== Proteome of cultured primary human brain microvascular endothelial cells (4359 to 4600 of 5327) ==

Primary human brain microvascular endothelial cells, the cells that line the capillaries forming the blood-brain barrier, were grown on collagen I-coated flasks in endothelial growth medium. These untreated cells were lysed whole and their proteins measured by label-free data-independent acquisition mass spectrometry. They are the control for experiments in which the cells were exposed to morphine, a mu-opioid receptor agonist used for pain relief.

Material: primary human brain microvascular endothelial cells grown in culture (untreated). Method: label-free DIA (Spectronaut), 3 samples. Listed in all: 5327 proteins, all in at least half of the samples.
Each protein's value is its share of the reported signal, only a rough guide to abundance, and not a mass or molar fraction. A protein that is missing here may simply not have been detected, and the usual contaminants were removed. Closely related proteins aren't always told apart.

PCF11 – Pre-mRNA cleavage complex 2 protein Pcf11	4.8 ppm
DIPK1B – Divergent protein kinase domain 1B	4.8 ppm
CST3 – Cystatin-C	4.8 ppm
OSBPL11 – Oxysterol-binding protein-related protein 11	4.8 ppm
GNG5 – Guanine nucleotide-binding protein G(I)/G(S)/G(O) subunit gamma-5	4.8 ppm
COX14 – Cytochrome c oxidase assembly protein COX14	4.7 ppm
RINT1 – RAD50-interacting protein 1	4.7 ppm
UBE2G2 – Ubiquitin-conjugating enzyme E2 G2	4.7 ppm
MED4 – Mediator of RNA polymerase II transcription subunit 4	4.7 ppm
MPDZ – Multiple PDZ domain protein	4.7 ppm
CDC42EP2 – Cdc42 effector protein 2	4.7 ppm
NELFCD – Negative elongation factor C/D	4.7 ppm
NF2 – Merlin	4.7 ppm
TREX1 – Three-prime repair exonuclease 1	4.7 ppm
STX16 – Syntaxin-16	4.7 ppm
TMUB1 – Transmembrane and ubiquitin-like domain-containing protein 1	4.7 ppm
SLC38A10 – Solute carrier family 38 member 10	4.7 ppm
ALKBH5 – RNA demethylase ALKBH5	4.7 ppm
SDSL – Serine dehydratase-like	4.7 ppm
SCPEP1 – Retinoid-inducible serine carboxypeptidase	4.7 ppm
MIOS – GATOR2 complex protein MIOS	4.7 ppm
HSF1 – Heat shock factor protein 1	4.7 ppm
TK2 – Thymidine kinase 2, mitochondrial	4.7 ppm
RGS19 – Regulator of G-protein signaling 19	4.6 ppm
CDKN2AIPNL – CDKN2AIP N-terminal-like protein	4.6 ppm
POLR1F – DNA-directed RNA polymerase I subunit RPA43	4.6 ppm
SFSWAP – Splicing factor, suppressor of white-apricot homolog	4.6 ppm
TTI1 – TELO2-interacting protein 1 homolog	4.6 ppm
TMEM209 – Transmembrane protein 209	4.6 ppm
TRAPPC9 – Trafficking protein particle complex subunit 9	4.6 ppm
PPP1R3D – Protein phosphatase 1 regulatory subunit 3D	4.6 ppm
YTHDF1 – YTH domain-containing family protein 1	4.6 ppm
GABPB1 – GA-binding protein subunit beta-1	4.6 ppm
UBE2S – Ubiquitin-conjugating enzyme E2 S	4.6 ppm
RBM19 – Probable RNA-binding protein 19	4.6 ppm
UBE2J1 – Ubiquitin-conjugating enzyme E2 J1	4.6 ppm
KIF20A – Kinesin-like protein KIF20A	4.6 ppm
GON7 – EKC/KEOPS complex subunit GON7	4.6 ppm
GLT8D1 – Glycosyltransferase 8 domain-containing protein 1	4.6 ppm
RNF25 – E3 ubiquitin-protein ligase RNF25	4.5 ppm
TP53I11 – Tumor protein p53-inducible protein 11	4.5 ppm
SMARCAD1 – SWI/SNF-related matrix-associated actin-dependent regulator of chromatin subfamily A containing DEAD/H box 1	4.5 ppm
UNC119B – Protein unc-119 homolog B	4.5 ppm
AGPAT1 – 1-acyl-sn-glycerol-3-phosphate acyltransferase alpha	4.5 ppm
GGA2 – ADP-ribosylation factor-binding protein GGA2	4.5 ppm
LEPROT – Leptin receptor gene-related protein	4.5 ppm
WIPF1 – WAS/WASL-interacting protein family member 1	4.5 ppm
PRPS2 – Ribose-phosphate pyrophosphokinase 2	4.5 ppm
COBLL1 – Cordon-bleu protein-like 1	4.5 ppm
YTHDC1 – YTH domain-containing protein 1	4.5 ppm
KIF2C – Kinesin-like protein KIF2C	4.5 ppm
FMNL2 – Formin-like protein 2	4.5 ppm
AAGAB – Alpha- and gamma-adaptin-binding protein p34	4.5 ppm
LNPK – Endoplasmic reticulum junction formation protein lunapark	4.5 ppm
TOP3B – DNA topoisomerase 3-beta-1	4.5 ppm
RPAP3 – RNA polymerase II-associated protein 3	4.5 ppm
GPATCH8 – G patch domain-containing protein 8	4.5 ppm
DDX10 – Probable ATP-dependent RNA helicase DDX10	4.4 ppm
ME3 – NADP-dependent malic enzyme, mitochondrial	4.4 ppm
L2HGDH – L-2-hydroxyglutarate dehydrogenase, mitochondrial	4.4 ppm
SEC22A – Vesicle-trafficking protein SEC22a	4.4 ppm
MED18 – Mediator of RNA polymerase II transcription subunit 18	4.4 ppm
SMC6 – Structural maintenance of chromosomes protein 6	4.4 ppm
TTC13 – Tetratricopeptide repeat protein 13	4.4 ppm
KBTBD2 – Kelch repeat and BTB domain-containing protein 2	4.4 ppm
B3GALT6 – Beta-1,3-galactosyltransferase 6	4.4 ppm
DCBLD2 – Discoidin, CUB and LCCL domain-containing protein 2	4.4 ppm
EXOSC9 – Exosome complex component RRP45	4.4 ppm
COQ9 – Ubiquinone biosynthesis protein COQ9, mitochondrial	4.4 ppm
TBC1D10B – TBC1 domain family member 10B	4.4 ppm
PIP5K1C – Phosphatidylinositol 4-phosphate 5-kinase type-1 gamma	4.4 ppm
GBA2 – Non-lysosomal glucosylceramidase	4.4 ppm
FYTTD1 – UAP56-interacting factor	4.4 ppm
TRABD – TraB domain-containing protein	4.4 ppm
CWC22 – Pre-mRNA-splicing factor CWC22 homolog	4.4 ppm
NMRAL1 – NmrA-like family domain-containing protein 1	4.4 ppm
F8A1 – 40-kDa huntingtin-associated protein	4.4 ppm
SMYD3 – Histone-lysine N-methyltransferase SMYD3	4.4 ppm
GOLM2 – Protein GOLM2	4.4 ppm
POLR2D – DNA-directed RNA polymerase II subunit RPB4	4.4 ppm
INTS6 – Integrator complex subunit 6	4.4 ppm
GCLC – Glutamate--cysteine ligase catalytic subunit	4.3 ppm
GRK5 – G protein-coupled receptor kinase 5	4.3 ppm
WIPF2 – WAS/WASL-interacting protein family member 2	4.3 ppm
RIN1 – Ras and Rab interactor 1	4.3 ppm
TOMM20 – Mitochondrial import receptor subunit TOM20 homolog	4.3 ppm
CLDN5 – Claudin-5	4.3 ppm
WDHD1 – WD repeat and HMG-box DNA-binding protein 1	4.3 ppm
TNFSF4 – Tumor necrosis factor ligand superfamily member 4	4.3 ppm
ALG3 – Dol-P-Man:Man(5)GlcNAc(2)-PP-Dol alpha-1,3-mannosyltransferase	4.3 ppm
LRRC20 – Leucine-rich repeat-containing protein 20	4.3 ppm
EPHX4 – Epoxide hydrolase 4	4.3 ppm
PFKFB3 – 6-phosphofructo-2-kinase/fructose-2,6-bisphosphatase 3	4.3 ppm
TMEM41A – Transmembrane protein 41A	4.3 ppm
TECPR1 – Tectonin beta-propeller repeat-containing protein 1	4.3 ppm
MYL6B – Myosin light chain 6B	4.3 ppm
PTPRG – Receptor-type tyrosine-protein phosphatase gamma	4.3 ppm
EP300 – Histone acetyltransferase p300	4.3 ppm
GLE1 – mRNA export factor GLE1	4.3 ppm
RXRB – Retinoic acid receptor RXR-beta	4.3 ppm
SHE – SH2 domain-containing adapter protein E	4.3 ppm
NAP1L5 – Nucleosome assembly protein 1-like 5	4.3 ppm
RALBP1 – RalA-binding protein 1	4.3 ppm
BUD13 – BUD13 homolog	4.3 ppm
COG3 – Conserved oligomeric Golgi complex subunit 3	4.2 ppm
BRMS1 – Breast cancer metastasis-suppressor 1	4.2 ppm
ZNFX1 – NFX1-type zinc finger-containing protein 1	4.2 ppm
GNG11 – Guanine nucleotide-binding protein G(I)/G(S)/G(O) subunit gamma-11	4.2 ppm
DNAJB2 – DnaJ homolog subfamily B member 2	4.2 ppm
CTU1 – Cytoplasmic tRNA 2-thiolation protein 1	4.2 ppm
KANK2 – KN motif and ankyrin repeat domain-containing protein 2	4.2 ppm
ZWILCH – Protein zwilch homolog	4.2 ppm
PHKG2 – Phosphorylase b kinase gamma catalytic chain, liver/testis isoform	4.2 ppm
CCDC115	4.2 ppm
FAM89B – Leucine repeat adapter protein 25	4.2 ppm
MACROD1 – ADP-ribose glycohydrolase MACROD1	4.2 ppm
TXN2 – Thioredoxin, mitochondrial	4.2 ppm
SDF2 – Stromal cell-derived factor 2	4.2 ppm
PRNP	4.2 ppm
TRIM65 – E3 ubiquitin-protein ligase TRIM65	4.2 ppm
CYSTM1 – Cysteine-rich and transmembrane domain-containing protein 1	4.2 ppm
POLR3D – DNA-directed RNA polymerase III subunit RPC4	4.2 ppm
LPXN – Leupaxin	4.2 ppm
MED1 – Mediator of RNA polymerase II transcription subunit 1	4.2 ppm
FCHSD2 – F-BAR and double SH3 domains protein 2	4.2 ppm
ZC3H13 – Zinc finger CCCH domain-containing protein 13	4.2 ppm
BRD2 – Bromodomain-containing protein 2	4.2 ppm
NMNAT1 – Nicotinamide/nicotinic acid mononucleotide adenylyltransferase 1	4.2 ppm
BOLA1 – BolA-like protein 1	4.2 ppm
NDUFAF5 – Arginine-hydroxylase NDUFAF5, mitochondrial	4.2 ppm
UVRAG – UV radiation resistance-associated gene protein	4.2 ppm
PPP3CC – Serine/threonine-protein phosphatase 2B catalytic subunit gamma isoform	4.2 ppm
PARN – Poly(A)-specific ribonuclease PARN	4.2 ppm
DPCD – Protein DPCD	4.2 ppm
TMEM201 – Transmembrane protein 201	4.1 ppm
PHC2 – Polyhomeotic-like protein 2	4.1 ppm
PNMA1 – Paraneoplastic antigen Ma1	4.1 ppm
QRICH1 – Transcriptional regulator QRICH1	4.1 ppm
ATF7IP – Activating transcription factor 7-interacting protein 1	4.1 ppm
PTPMT1 – Phosphatidylglycerophosphatase and protein-tyrosine phosphatase 1	4.1 ppm
TMPPE – Transmembrane protein with metallophosphoesterase domain	4.1 ppm
TRAF2 – TNF receptor-associated factor 2	4.1 ppm
PPP2R2D – Serine/threonine-protein phosphatase 2A 55 kDa regulatory subunit B delta isoform	4.1 ppm
EXTL2 – Exostosin-like 2	4.1 ppm
CORO1A – Coronin-1A	4.1 ppm
DHODH – Dihydroorotate dehydrogenase (quinone), mitochondrial	4.1 ppm
PPDPF – Pancreatic progenitor cell differentiation and proliferation factor	4.1 ppm
SMARCA2 – SWI/SNF-related matrix-associated actin-dependent regulator of chromatin subfamily A member 2	4.1 ppm
SNX15 – Sorting nexin-15	4.1 ppm
SHCBP1 – SHC SH2 domain-binding protein 1	4.1 ppm
PRKCI – Protein kinase C iota type	4.1 ppm
ACTR1B – Beta-centractin	4.1 ppm
LY75 – Lymphocyte antigen 75	4.1 ppm
NGDN – Neuroguidin	4.1 ppm
C19orf25 – UPF0449 protein C19orf25	4 ppm
CROCC – Rootletin	4 ppm
GPR89A/GPR89B – Golgi pH regulator A	4 ppm
WDR48 – WD repeat-containing protein 48	4 ppm
MAOA – Amine oxidase [flavin-containing] A	4 ppm
ZFP36L1 – mRNA decay activator protein ZFP36L1	4 ppm
CHCHD6 – MICOS complex subunit MIC25	4 ppm
GPR143 – G-protein coupled receptor 143	4 ppm
C17orf75 – Protein Njmu-R1	4 ppm
MBD3 – Methyl-CpG-binding domain protein 3	4 ppm
KIF11 – Kinesin-like protein KIF11	4 ppm
LTBP3 – Latent-transforming growth factor beta-binding protein 3	4 ppm
ANTXR2 – Anthrax toxin receptor 2	4 ppm
CALCOCO1 – Calcium-binding and coiled-coil domain-containing protein 1	4 ppm
CIT – Citron Rho-interacting kinase	4 ppm
SYTL4 – Synaptotagmin-like protein 4	4 ppm
TTC5 – Tetratricopeptide repeat protein 5	4 ppm
GUSB – Beta-glucuronidase	4 ppm
POLA2 – DNA polymerase alpha subunit B	4 ppm
STK4 – Serine/threonine-protein kinase 4	4 ppm
TMEM237 – Transmembrane protein 237	3.9 ppm
HINT3 – Adenosine 5'-monophosphoramidase HINT3	3.9 ppm
KIRREL1 – Kin of IRRE-like protein 1	3.9 ppm
MPHOSPH6 – M-phase phosphoprotein 6	3.9 ppm
SUZ12 – Polycomb protein SUZ12	3.9 ppm
CYP27A1 – Sterol 26-hydroxylase, mitochondrial	3.9 ppm
MSRA – Mitochondrial peptide methionine sulfoxide reductase	3.9 ppm
THADA – tRNA (32-2'-O)-methyltransferase regulator THADA	3.9 ppm
ZFYVE21 – Zinc finger FYVE domain-containing protein 21	3.9 ppm
SPC25 – Kinetochore protein Spc25	3.9 ppm
PTP4A2 – Protein tyrosine phosphatase type IVA 2	3.9 ppm
OTULIN – Ubiquitin thioesterase otulin	3.9 ppm
PRPF38B – Pre-mRNA-splicing factor 38B	3.9 ppm
STARD4 – StAR-related lipid transfer protein 4	3.9 ppm
NOP53 – Ribosome biogenesis protein NOP53	3.9 ppm
R3HCC1 – R3H and coiled-coil domain-containing protein 1	3.9 ppm
NME4 – Nucleoside diphosphate kinase, mitochondrial	3.9 ppm
ORC4 – Origin recognition complex subunit 4	3.9 ppm
TSPAN9 – Tetraspanin-9	3.9 ppm
JUN – Transcription factor Jun	3.9 ppm
INTS2 – Integrator complex subunit 2	3.9 ppm
PDXP – Chronophin	3.9 ppm
NOL7 – U3 small nucleolar RNA-associated protein NOL7	3.9 ppm
FGF2 – Fibroblast growth factor 2	3.9 ppm
SERINC3 – Serine incorporator 3	3.9 ppm
TTF2 – Transcription termination factor 2	3.9 ppm
SMG1 – Serine/threonine-protein kinase SMG1	3.9 ppm
MMTAG2 – Multiple myeloma tumor-associated protein 2	3.9 ppm
ELF1 – ETS-related transcription factor Elf-1	3.9 ppm
TMEM97 – Sigma intracellular receptor 2	3.8 ppm
GPAT4 – Glycerol-3-phosphate acyltransferase 4	3.8 ppm
COMMD6 – COMM domain-containing protein 6	3.8 ppm
RPRD1A – Regulation of nuclear pre-mRNA domain-containing protein 1A	3.8 ppm
BOK – Bcl-2-related ovarian killer protein	3.8 ppm
TTC7B – Tetratricopeptide repeat protein 7B	3.8 ppm
CDKN1B – Cyclin-dependent kinase inhibitor 1B	3.8 ppm
C9orf64	3.8 ppm
SPIRE1 – Protein spire homolog 1	3.8 ppm
HAX1 – HCLS1-associated protein X-1	3.8 ppm
MED24 – Mediator of RNA polymerase II transcription subunit 24	3.8 ppm
HSD17B7 – 3-keto-steroid reductase/17-beta-hydroxysteroid dehydrogenase 7	3.8 ppm
NAA16 – N-alpha-acetyltransferase 16, NatA auxiliary subunit	3.8 ppm
EHMT2 – Histone-lysine N-methyltransferase EHMT2	3.7 ppm
RTN4IP1 – NAD(P)H oxidoreductase RTN4IP1, mitochondrial	3.7 ppm
NKIRAS2 – NF-kappa-B inhibitor-interacting Ras-like protein 2	3.7 ppm
GTF2H3 – General transcription factor IIH subunit 3	3.7 ppm
CRYBG1 – Beta/gamma crystallin domain-containing protein 1	3.7 ppm
ARID1B – AT-rich interactive domain-containing protein 1B	3.7 ppm
GMIP – GEM-interacting protein	3.7 ppm
RFX1 – MHC class II regulatory factor RFX1	3.7 ppm
NME6 – Nucleoside diphosphate kinase 6	3.7 ppm
KIFAP3 – Kinesin-associated protein 3	3.7 ppm
FCF1 – rRNA-processing protein FCF1 homolog	3.7 ppm
RHOBTB2 – Rho-related BTB domain-containing protein 2	3.7 ppm
KNTC1 – Kinetochore-associated protein 1	3.7 ppm
MTMR1 – Phosphatidylinositol-3-phosphate phosphatase MTMR1	3.7 ppm
GDAP2 – Ganglioside-induced differentiation-associated protein 2	3.7 ppm
NCOR2 – Nuclear receptor corepressor 2	3.7 ppm
CENPV – Centromere protein V	3.7 ppm
DYRK1A – Dual specificity tyrosine-phosphorylation-regulated kinase 1A	3.7 ppm
HDAC3 – Histone deacetylase 3	3.7 ppm
NXT2/NXT1 – NTF2-related export protein 2	3.7 ppm
MCUR1 – Mitochondrial calcium uniporter regulator 1	3.6 ppm
RECK – Reversion-inducing cysteine-rich protein with Kazal motifs	3.6 ppm
ATPAF2 – ATP synthase mitochondrial F1 complex assembly factor 2	3.6 ppm
DNAJA4 – DnaJ homolog subfamily A member 4	3.6 ppm
BTD – Biotinidase	3.6 ppm
ANKRD52 – Serine/threonine-protein phosphatase 6 regulatory ankyrin repeat subunit C	3.6 ppm